== PE 15:0_22:5 ==

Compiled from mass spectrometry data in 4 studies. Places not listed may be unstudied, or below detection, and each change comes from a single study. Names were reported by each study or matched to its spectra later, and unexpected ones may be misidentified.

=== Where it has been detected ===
  MCF-7 cells (Homo sapiens) | 1 study
  T-47D cells (Homo sapiens) | 1 study
  A549 cells (Homo sapiens) | 1 study
  bone marrow-derived macrophages (Mus musculus) | 1 study
  white adipose tissue (Myotis lucifugus) | 1 study

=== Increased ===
  bone marrow-derived macrophages differentiated in culture from C57BL/6J mice | TLR2 ligand (24 h) vs untreated | 1.9x (n=4)
  bone marrow-derived macrophages differentiated in culture from C57BL/6J mice | TLR4 ligand (24 h) vs untreated | 1.7x (n=4)
  bone marrow-derived macrophages differentiated in culture from C57BL/6J mice | TLR7 ligand (24 h) vs untreated | 2.1x (n=4)
  bone marrow-derived macrophages differentiated in culture from C57BL/6J mice | TLR9 ligand (24 h) vs untreated | 2.4x (n=4); this study has 4 more such comparisons
  human T-47D breast cancer cells | palbociclib (200 nM, 7 days) vs DMSO | 2x (n=4)
  human T-47D breast cancer cells | giredestrant plus palbociclib (7 days) vs DMSO | 1.6x (n=4)